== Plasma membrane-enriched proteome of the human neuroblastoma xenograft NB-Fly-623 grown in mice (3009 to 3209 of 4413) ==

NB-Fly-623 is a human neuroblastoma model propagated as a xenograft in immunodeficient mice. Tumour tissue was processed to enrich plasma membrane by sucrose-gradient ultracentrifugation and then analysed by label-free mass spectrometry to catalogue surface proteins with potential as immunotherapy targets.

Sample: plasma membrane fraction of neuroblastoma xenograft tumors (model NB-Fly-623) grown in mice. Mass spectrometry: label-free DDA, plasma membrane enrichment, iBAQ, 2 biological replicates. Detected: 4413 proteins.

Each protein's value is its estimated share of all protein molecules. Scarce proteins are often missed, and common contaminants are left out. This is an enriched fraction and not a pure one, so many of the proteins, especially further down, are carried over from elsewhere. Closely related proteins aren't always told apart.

Dynein axonemal assembly factor 10 (DNAAF10): 7.8 ppm, annotated in: dynein axonemal particle; Ubiquitin carboxyl-terminal hydrolase 10 (USP10): 7.8 ppm, annotated in: cytoplasm and nucleus; Protein GPR108 (GPR108): 7.7 ppm, annotated in: Golgi; Neural cell adhesion molecule 2 (NCAM2): 7.7 ppm, annotated in: cell membrane; Leucine-rich repeat transmembrane neuronal protein 2 (LRRTM2): 7.7 ppm, annotated in: cell membrane and postsynaptic cell membrane; Endosome/lysosome-associated apoptosis and autophagy regulator 1 (ELAPOR1): 7.7 ppm, annotated in: cell membrane and late endosome membrane; Inorganic pyrophosphatase 2, mitochondrial (PPA2): 7.7 ppm, annotated in: mitochondrion; Vacuolar fusion protein MON1 homolog B (MON1B): 7.7 ppm; Transmembrane protein 108 (TMEM108): 7.7 ppm, annotated in: membrane and postsynaptic density; Dysferlin (DYSF): 7.7 ppm, annotated in: cell membrane and sarcolemma; Ankyrin repeat and IBR domain-containing protein 1 (ANKIB1): 7.7 ppm; Peroxisomal membrane protein PEX16 (PEX16): 7.7 ppm, seen in 1 of 2, annotated in: peroxisome; Carboxymethylenebutenolidase homolog (CMBL): 7.7 ppm, annotated in: cytoplasm and cytosol; Glutamine--tRNA ligase (QARS1): 7.7 ppm, annotated in: cytoplasm and cytosol; Protein FAM50A (FAM50A): 7.7 ppm, seen in 1 of 2, annotated in: nucleus; Tight junction protein 1 (TJP1): 7.6 ppm, annotated in: cell membrane and cell junction; Xaa-Arg dipeptidase (PM20D2): 7.6 ppm; Conserved oligomeric Golgi complex subunit 1 (COG1): 7.6 ppm, annotated in: Golgi; SWI/SNF-related matrix-associated actin-dependent regulator of chromatin subfamily A containing DEAD/H box 1 (SMARCAD1): 7.6 ppm, annotated in: nucleus and chromosome.
DNA topoisomerase 1 (TOP1): 7.6 ppm, annotated in: nucleus and nucleolus; Integrin alpha-6 (ITGA6): 7.6 ppm, annotated in: cell membrane; C-type mannose receptor 2 (MRC2): 7.6 ppm, annotated in: membrane; Metalloproteinase inhibitor 3 (TIMP3): 7.6 ppm, seen in 1 of 2, annotated in: secreted and extracellular space; CKLF-like MARVEL transmembrane domain-containing protein 6 (CMTM6): 7.6 ppm, seen in 1 of 2, annotated in: cell membrane and early endosome membrane; DOMON domain-containing protein FRRS1L (FRRS1L): 7.6 ppm, seen in 1 of 2, annotated in: cell membrane and synapse; Complement component C1q receptor (CD93): 7.6 ppm, annotated in: cell membrane; Cyclin-dependent kinases regulatory subunit 1 (CKS1B): 7.5 ppm, seen in 1 of 2; Transcription elongation factor A protein-like 5 (TCEAL5): 7.5 ppm, seen in 1 of 2, annotated in: nucleus; Guanylate kinase (GUK1): 7.5 ppm, annotated in: photoreceptor inner segment and cytoplasm; UPF0729 protein C18orf32 (C18orf32): 7.5 ppm, seen in 1 of 2, annotated in: endoplasmic reticulum and lipid droplet; Casein kinase I isoform alpha (CSNK1A1): 7.5 ppm, annotated in: cytoplasm and cytoskeleton; Mitochondrial import inner membrane translocase subunit Tim10 (TIMM10): 7.5 ppm, seen in 1 of 2, annotated in: mitochondrion; GDP-L-fucose synthase (GFUS): 7.5 ppm; Transmembrane protein 51 (TMEM51): 7.4 ppm, annotated in: membrane; Serine/threonine-protein kinase MRCK beta (CDC42BPB): 7.4 ppm, annotated in: cytoplasm and cell membrane; Serum paraoxonase/arylesterase 1 (PON1): 7.4 ppm, annotated in: secreted and extracellular space; Inositol polyphosphate 1-phosphatase (INPP1): 7.4 ppm; Importin-11 (IPO11): 7.3 ppm, annotated in: cytoplasm and nucleus.
MICOS complex subunit MIC25 (CHCHD6): 7.3 ppm, seen in 1 of 2, annotated in: mitochondrion; Mini-chromosome maintenance complex-binding protein (MCMBP): 7.3 ppm, annotated in: nucleus; Nuclear pore complex protein Nup133 (NUP133): 7.3 ppm, annotated in: nucleus and nuclear pore complex; Alpha-1,6-mannosyl-glycoprotein 2-beta-N-acetylglucosaminyltransferase (MGAT2): 7.3 ppm, annotated in: Golgi; RAC-alpha serine/threonine-protein kinase (AKT1): 7.3 ppm, annotated in: cytoplasm and nucleus; Importin-4 (IPO4): 7.3 ppm, annotated in: cytoplasm and nucleus; Enoyl-CoA delta isomerase 2 (ECI2): 7.3 ppm, seen in 1 of 2, annotated in: mitochondrion and peroxisome; 26S proteasome non-ATPase regulatory subunit 5 (PSMD5): 7.3 ppm, seen in 1 of 2; DNA mismatch repair protein Msh6 (MSH6): 7.3 ppm, annotated in: nucleus and chromosome; Uncharacterized protein FLJ45252 (Q6ZSR9): 7.3 ppm; Phosphoprotein associated with glycosphingolipid-enriched microdomains 1 (PAG1): 7.3 ppm, annotated in: cell membrane; Inositol 1,4,5-trisphosphate-gated calcium channel ITPR1 (ITPR1): 7.3 ppm, seen in 1 of 2, annotated in: endoplasmic reticulum and cytoplasmic vesicle; Protein ARV1 (ARV1): 7.3 ppm, annotated in: endoplasmic reticulum; Ceramide kinase (CERK): 7.3 ppm, annotated in: cytoplasm and cell membrane; Patatin-like phospholipase domain-containing protein 6 (PNPLA6): 7.2 ppm, annotated in: endoplasmic reticulum; Disco-interacting protein 2 homolog B (DIP2B): 7.2 ppm, annotated in: cell projection and dendrite; A-kinase anchor protein 1, mitochondrial (AKAP1): 7.2 ppm, annotated in: mitochondrion; Pyrroline-5-carboxylate reductase 2 (PYCR2): 7.2 ppm, annotated in: cytoplasm and mitochondrion; Phospholipid-transporting ATPase IH (ATP11A): 7.2 ppm, annotated in: cell membrane and early endosome.
Mitogen-activated protein kinase 8 (MAPK8): 7.1 ppm, annotated in: cytoplasm and nucleus; tRNA (guanine(27)-N(2))-dimethyltransferase (TRMT1L): 7.1 ppm, annotated in: nucleus and nucleolus; Dolichyl pyrophosphate Man9GlcNAc2 alpha-1,3-glucosyltransferase (ALG6): 7.1 ppm, seen in 1 of 2, annotated in: endoplasmic reticulum; Isocitrate dehydrogenase [NAD] subunit alpha, mitochondrial (IDH3A): 7.1 ppm, annotated in: mitochondrion; Serine/threonine-protein phosphatase 2A catalytic subunit beta isoform (PPP2CB): 7.1 ppm, seen in 1 of 2, annotated in: cytoplasm and nucleus; DNA-directed RNA polymerase II subunit RPB2 (POLR2B): 7.1 ppm, annotated in: nucleus; Exosome complex component CSL4 (EXOSC1): 7.1 ppm, annotated in: nucleus and nucleolus; Protein FAM114A2 (FAM114A2): 7.1 ppm; Uncharacterized protein KIAA2013 (KIAA2013): 7.1 ppm, annotated in: membrane; Geranylgeranyl pyrophosphate synthase (GGPS1): 7.1 ppm, annotated in: cytoplasm and perinuclear region; YTH domain-containing family protein 3 (YTHDF3): 7.1 ppm, seen in 1 of 2, annotated in: cytoplasm and cytosol; U4/U6 small nuclear ribonucleoprotein Prp4 (PRPF4): 7.1 ppm, annotated in: nucleus; Serpin B9 (SERPINB9): 7.1 ppm, seen in 1 of 2, annotated in: cytoplasm; Tetratricopeptide repeat protein 13 (TTC13): 7.1 ppm; Peroxisomal biogenesis factor 19 (PEX19): 7 ppm, annotated in: cytoplasm and peroxisome; Hepatoma-derived growth factor-related protein 2 (HDGFL2): 7 ppm, annotated in: nucleus and cytoplasm; Volume-regulated anion channel subunit LRRC8C (LRRC8C): 7 ppm, annotated in: cell membrane and endoplasmic reticulum; Pyrroline-5-carboxylate reductase 3 (PYCR3): 7 ppm, seen in 1 of 2, annotated in: cytoplasm; Motile sperm domain-containing protein 2 (MOSPD2): 7 ppm, annotated in: endoplasmic reticulum.
Protein mab-21-like 2 (MAB21L2): 7 ppm, annotated in: nucleus and cytoplasm; Far upstream element-binding protein 3 (FUBP3): 7 ppm, annotated in: nucleus; ADP-ribosylation factor-like protein 15 (ARL15): 7 ppm, seen in 1 of 2; Tropomodulin-3 (TMOD3): 7 ppm, annotated in: cytoplasm and cytoskeleton; Leucine-rich repeat protein SHOC-2 (SHOC2): 7 ppm, seen in 1 of 2, annotated in: cytoplasm and nucleus; Proton-coupled zinc antiporter SLC30A5 (SLC30A5): 6.9 ppm, annotated in: Golgi and cytoplasmic vesicle; Regulating synaptic membrane exocytosis protein 2 (RIMS2): 6.9 ppm, annotated in: cell membrane and synapse; Protein tweety homolog 3 (TTYH3): 6.9 ppm, annotated in: cell membrane; DDB1- and CUL4-associated factor 7 (DCAF7): 6.9 ppm, annotated in: cytoplasm and nucleus; Leucine carboxyl methyltransferase 1 (LCMT1): 6.9 ppm; ADP-ribosylation factor-like protein 2 (ARL2): 6.9 ppm, seen in 1 of 2, annotated in: mitochondrion and cytoplasm; Pseudouridine-5'-phosphatase (PUDP): 6.9 ppm; Serine/threonine-protein kinase RIO1 (RIOK1): 6.9 ppm, annotated in: cytoplasm and cytosol; Cysteine--tRNA ligase, cytoplasmic (CARS1): 6.9 ppm, annotated in: cytoplasm; Repressor of RNA polymerase III transcription MAF1 homolog (MAF1): 6.9 ppm, seen in 1 of 2, annotated in: nucleus and cytoplasm; S-adenosylhomocysteine hydrolase-like protein 1 (AHCYL1): 6.9 ppm, annotated in: endoplasmic reticulum and cytoplasm; P2X purinoceptor 4 (P2RX4): 6.9 ppm, annotated in: cell membrane and lysosome; CDKN2AIP N-terminal-like protein (CDKN2AIPNL): 6.9 ppm, seen in 1 of 2; Beta-galactosidase-1-like protein 2 (GLB1L2): 6.8 ppm, annotated in: secreted.
Ras-related protein Rab-27A (RAB27A): 6.8 ppm, annotated in: membrane and melanosome; E3 ubiquitin-protein ligase TRIM4 (TRIM4): 6.8 ppm, annotated in: cytoplasm; Acyl-CoA-binding domain-containing protein 6 (ACBD6): 6.8 ppm, annotated in: cytoplasm and nucleus; Ataxin-2-like protein (ATXN2L): 6.8 ppm, annotated in: membrane and cytoplasm; SWI/SNF-related matrix-associated actin-dependent regulator of chromatin subfamily E member 1 (SMARCE1): 6.8 ppm, annotated in: nucleus; Sorting nexin-16 (SNX16): 6.8 ppm, annotated in: early endosome membrane and late endosome membrane; Probable ATP-dependent RNA helicase DDX46 (DDX46): 6.7 ppm, annotated in: nucleus and cajal body; Protocadherin beta-12 (PCDHB12): 6.7 ppm, seen in 1 of 2, annotated in: cell membrane; Serine/threonine-protein kinase 16 (STK16): 6.7 ppm, annotated in: cytoplasm and perinuclear region; Glutathione peroxidase 3 (GPX3): 6.7 ppm, annotated in: secreted; N-acylneuraminate cytidylyltransferase (CMAS): 6.7 ppm, annotated in: nucleus; Complex I assembly factor TIMMDC1, mitochondrial (TIMMDC1): 6.7 ppm, seen in 1 of 2, annotated in: mitochondrion; Mothers against decapentaplegic homolog 4 (SMAD4): 6.7 ppm, annotated in: cytoplasm and nucleus; Ankycorbin (RAI14): 6.7 ppm, annotated in: cytoplasm and cytoskeleton; Nuclear pore complex protein Nup214 (NUP214): 6.7 ppm, annotated in: nucleus and nuclear pore complex; Tetratricopeptide repeat protein 1 (TTC1): 6.7 ppm; Katanin p80 WD40 repeat-containing subunit B1 (KATNB1): 6.7 ppm, annotated in: cytoplasm and cytoskeleton; GTP-binding protein 10 (GTPBP10): 6.7 ppm, seen in 1 of 2, annotated in: nucleus and nucleolus; Serine/threonine-protein phosphatase 6 regulatory ankyrin repeat subunit A (ANKRD28): 6.7 ppm, annotated in: nucleus and nucleoplasm.
Protein phosphatase EYA4 (EYA4): 6.7 ppm, annotated in: cytoplasm and nucleus; Heterogeneous nuclear ribonucleoprotein H3 (HNRNPH3): 6.7 ppm, seen in 1 of 2, annotated in: nucleus; Colorectal mutant cancer protein (MCC): 6.7 ppm, annotated in: cell membrane and cell projection; Leucine-rich repeat and fibronectin type-III domain-containing protein 3 (LRFN3): 6.7 ppm, annotated in: cell membrane and cell projection; Paired mesoderm homeobox protein 2A (PHOX2A): 6.7 ppm, annotated in: nucleus; Islet cell autoantigen 1 (ICA1): 6.6 ppm, annotated in: cytoplasm and cytosol; Nucleolar and coiled-body phosphoprotein 1 (NOLC1): 6.6 ppm, annotated in: nucleus and nucleolus; Ectonucleoside triphosphate diphosphohydrolase 4 (ENTPD4): 6.6 ppm, annotated in: cytoplasmic vesicle and autophagosome membrane; Fatty acyl-CoA reductase 1 (FAR1): 6.6 ppm, annotated in: peroxisome; Cap-specific mRNA (nucleoside-2'-O-)-methyltransferase 1 (CMTR1): 6.6 ppm, annotated in: nucleus; Armadillo repeat-containing X-linked protein 2 (ARMCX2): 6.6 ppm, annotated in: mitochondrion; WD repeat-containing protein 5 (WDR5): 6.5 ppm, annotated in: nucleus; Protein FAM98A (FAM98A): 6.5 ppm; Coiled-coil domain-containing protein 6 (CCDC6): 6.5 ppm, annotated in: cytoplasm and cytoskeleton; Large ribosomal subunit protein uL1m (MRPL1): 6.5 ppm, seen in 1 of 2, annotated in: mitochondrion; Syntaxin-3 (STX3): 6.5 ppm, seen in 1 of 2, annotated in: apical cell membrane and nucleus; Reticulocalbin-3 (RCN3): 6.5 ppm, annotated in: endoplasmic reticulum; DNA-directed RNA polymerases I and III subunit RPAC1 (POLR1C): 6.5 ppm, annotated in: nucleus and nucleolus; Vacuolar protein sorting-associated protein 33A (VPS33A): 6.5 ppm, annotated in: cytoplasmic vesicle and late endosome membrane.
Membrane-associated tyrosine- and threonine-specific cdc2-inhibitory kinase (PKMYT1): 6.5 ppm, seen in 1 of 2, annotated in: endoplasmic reticulum and Golgi; Cholinesterase (BCHE): 6.5 ppm, seen in 1 of 2, annotated in: secreted; Protein SAAL1 (SAAL1): 6.5 ppm, annotated in: nucleus; RNA-binding protein with serine-rich domain 1 (RNPS1): 6.5 ppm, seen in 1 of 2, annotated in: nucleus and cytoplasm; GTP-binding protein 4 (GTPBP4): 6.5 ppm, annotated in: nucleus and nucleolus; Protein FAM131B (FAM131B): 6.5 ppm, seen in 1 of 2; Serine/threonine-protein phosphatase 6 regulatory subunit 3 (PPP6R3): 6.4 ppm, annotated in: cytoplasm and nucleus; Arfaptin-2 (ARFIP2): 6.4 ppm, annotated in: Golgi; Protein 4.2 (EPB42): 6.4 ppm, annotated in: cell membrane and cytoplasm; Chloride channel CLIC-like protein 1 (CLCC1): 6.4 ppm, annotated in: endoplasmic reticulum; PDZ and LIM domain protein 4 (PDLIM4): 6.4 ppm, annotated in: cytoplasm and cytoskeleton; Protein NOXP20 (FAM114A1): 6.4 ppm, annotated in: cytoplasm; COMM domain-containing protein 2 (COMMD2): 6.4 ppm, annotated in: cytoplasm; C1q-related factor (C1QL1): 6.3 ppm, seen in 1 of 2, annotated in: secreted; Importin subunit alpha-5 (KPNA1): 6.3 ppm, annotated in: cytoplasm and nucleus; Conserved oligomeric Golgi complex subunit 5 (COG5): 6.3 ppm, annotated in: cytoplasm and cytosol; Solute carrier family 12 member 9 (SLC12A9): 6.3 ppm, annotated in: cell membrane and lysosome; Ras-related protein Rab-15 (RAB15): 6.3 ppm, seen in 1 of 2, annotated in: cell membrane; Cleavage and polyadenylation specificity factor subunit 7 (CPSF7): 6.3 ppm, annotated in: nucleus and cytoplasm.
Ubiquitin-fold modifier-conjugating enzyme 1 (UFC1): 6.3 ppm, seen in 1 of 2; Plasminogen receptor (KT) (PLGRKT): 6.3 ppm, seen in 1 of 2, annotated in: cell membrane; Perilipin-2 (PLIN2): 6.3 ppm, seen in 1 of 2, annotated in: membrane and lipid droplet; Tetratricopeptide repeat protein 19, mitochondrial (TTC19): 6.3 ppm, seen in 1 of 2, annotated in: mitochondrion; Armadillo repeat-containing protein 10 (ARMC10): 6.3 ppm, annotated in: endoplasmic reticulum and mitochondrion; E3 ubiquitin-protein ligase RNF149 (RNF149): 6.2 ppm, annotated in: membrane; Ubiquitin carboxyl-terminal hydrolase 12 (USP12): 6.2 ppm, annotated in: nucleus and cytoplasm; WASH complex subunit 2A (WASHC2A): 6.2 ppm, annotated in: early endosome membrane and cell membrane; Metastasis-associated protein MTA2 (MTA2): 6.2 ppm, annotated in: nucleus; Tubulin--tyrosine ligase-like protein 12 (TTLL12): 6.2 ppm, annotated in: cytoplasm and midbody; Eukaryotic translation initiation factor 5B (EIF5B): 6.2 ppm, annotated in: cytoplasm; Asparagine synthetase [glutamine-hydrolyzing] (ASNS): 6.2 ppm; Interferon-induced, double-stranded RNA-activated protein kinase (EIF2AK2): 6.1 ppm, annotated in: cytoplasm and nucleus; Cleavage and polyadenylation specificity factor subunit 3 (CPSF3): 6.1 ppm, annotated in: nucleus; Serine/threonine-protein kinase LMTK2 (LMTK2): 6.1 ppm, annotated in: membrane; PRKCA-binding protein (PICK1): 6.1 ppm, annotated in: cytoplasm and perinuclear region; Osmosensitive cation channel TMEM63C (TMEM63C): 6.1 ppm, seen in 1 of 2, annotated in: endoplasmic reticulum and cell membrane; Exosome complex component RRP45 (EXOSC9): 6.1 ppm, annotated in: cytoplasm and nucleus; Man(5)GlcNAc(2)-PP-dolichol translocation protein RFT1 (RFT1): 6.1 ppm, annotated in: endoplasmic reticulum.
Protein cholesin (CHLSN): 6.1 ppm, seen in 1 of 2, annotated in: secreted; Breast cancer anti-estrogen resistance protein 1 (BCAR1): 6.1 ppm, annotated in: cell junction and focal adhesion; Ras-related protein Rab-11A (RAB11A): 6.1 ppm, annotated in: cell membrane and endosome membrane; Connector enhancer of kinase suppressor of ras 2 (CNKSR2): 6.1 ppm, annotated in: cytoplasm and membrane; Sodium-independent sulfate anion transporter (SLC26A11): 6.1 ppm, annotated in: cell membrane and lysosome; Queuosine 5'-phosphate N-glycosylase/hydrolase (QNG1): 6.1 ppm; BRISC and BRCA1-A complex member 2 (BABAM2): 6.1 ppm, annotated in: cytoplasm and nucleus; CAP-Gly domain-containing linker protein 1 (CLIP1): 6.1 ppm, seen in 1 of 2, annotated in: cytoplasm and cytoskeleton; NADH dehydrogenase [ubiquinone] 1 alpha subcomplex assembly factor 4 (NDUFAF4): 6.1 ppm, annotated in: mitochondrion and membrane; Solute carrier family 35 member G2 (SLC35G2): 6.1 ppm, seen in 1 of 2, annotated in: cell membrane and cytoplasmic vesicle; RAD50-interacting protein 1 (RINT1): 6 ppm, annotated in: cytoplasm and endoplasmic reticulum; Chronophin (PDXP): 6 ppm, annotated in: cytoplasm and cytosol; Monocarboxylate transporter 2 (SLC16A7): 6 ppm, annotated in: cell membrane and basolateral cell membrane; Kinesin-like protein KIF11 (KIF11): 6 ppm, annotated in: cytoplasm and cytoskeleton; Glycogen phosphorylase, muscle form (PYGM): 6 ppm; HLA class I histocompatibility antigen, C alpha chain (HLA-C): 6 ppm, seen in 1 of 2, annotated in: cell membrane and endoplasmic reticulum; Ankyrin repeat domain-containing protein 13A (ANKRD13A): 6 ppm, annotated in: cell membrane and late endosome; Cleavage stimulation factor subunit 1 (CSTF1): 6 ppm, annotated in: nucleus; Metaxin-1 (MTX1): 6 ppm, annotated in: membrane and mitochondrion.
Vesicle-trafficking protein SEC22a (SEC22A): 6 ppm, annotated in: endoplasmic reticulum; Anoctamin-8 (ANO8): 6 ppm, annotated in: cell membrane; Layilin (LAYN): 6 ppm, annotated in: membrane; Dolichyl pyrophosphate Glc1Man9GlcNAc2 alpha-1,3-glucosyltransferase (ALG8): 5.9 ppm, seen in 1 of 2, annotated in: endoplasmic reticulum; Calcium/calmodulin-dependent protein kinase type II subunit delta (CAMK2D): 5.9 ppm, annotated in: cell membrane and sarcolemma; Biglycan (BGN): 5.9 ppm, annotated in: secreted and extracellular space; S-adenosyl-L-methionine-dependent tRNA 4-demethylwyosine synthase TYW1 (TYW1): 5.9 ppm; ATP-binding cassette sub-family D member 1 (ABCD1): 5.9 ppm, annotated in: peroxisome and mitochondrion; Exocyst complex component 8 (EXOC8): 5.9 ppm, annotated in: cytoplasm and perinuclear region; Integrin-linked kinase-associated serine/threonine phosphatase 2C (ILKAP): 5.9 ppm, annotated in: cytoplasm; Deaminated glutathione amidase (NIT1): 5.9 ppm, annotated in: mitochondrion and cytoplasm.